## RNA polymerase-binding transcription factor CarD (carD) in Mycobacterium tuberculosis

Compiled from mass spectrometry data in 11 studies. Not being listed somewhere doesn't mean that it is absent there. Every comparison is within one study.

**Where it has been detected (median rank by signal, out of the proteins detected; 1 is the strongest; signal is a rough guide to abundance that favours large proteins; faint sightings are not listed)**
cultured cells — rank 390 of 2000 (11 studies, middle half 300 to 690)

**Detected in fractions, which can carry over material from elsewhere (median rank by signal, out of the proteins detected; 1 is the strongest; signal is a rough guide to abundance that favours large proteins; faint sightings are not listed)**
cultured cells, culture medium — rank 190 of 780 (1 study)

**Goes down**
Mycobacterium tuberculosis wild-type cultures | heme vs ferric citrate as sole iron source, in wild type | 4.1x (n=4)
Mycobacterium tuberculosis H37Ra cells grown in 7H9 medium with OADC | corramycin (0.125x MIC, 5 d) vs DMSO | 1.7x (n=4)
cell lysate of Mycobacterium tuberculosis clinical isolate S169 cultures | acid stress pH 4.5 vs pH 6.5 | 4.7x (n=3)